# pcrD, Type III secretory apparatus protein PcrD, Pseudomonas aeruginosa

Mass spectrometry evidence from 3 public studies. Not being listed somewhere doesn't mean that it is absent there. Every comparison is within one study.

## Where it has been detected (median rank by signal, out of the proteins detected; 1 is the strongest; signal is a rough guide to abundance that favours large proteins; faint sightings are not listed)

* cultured cells  no. 1700 of 3400 (2 studies, 1200 to 2300)

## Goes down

* hydrogen peroxide (2 h) vs untreated 2 h control [Pseudomonas aeruginosa clinical isolate LESB58 grown in cation-adjusted Mueller-Hinton broth]: 4.7x (n=4)
* oxaborole-resistant mutant 5 vs wild type [Pseudomonas aeruginosa cultured in LB medium to early stationary phase]: quantified only in Wild type (n=4)
* oxaborole-resistant mutant 7 vs wild type [Pseudomonas aeruginosa cultured in LB medium to early stationary phase]: quantified only in Wild type (n=4)
* oxaborole-resistant mutant 11 vs wild type [Pseudomonas aeruginosa cultured in LB medium to early stationary phase]: quantified only in Wild type (n=4)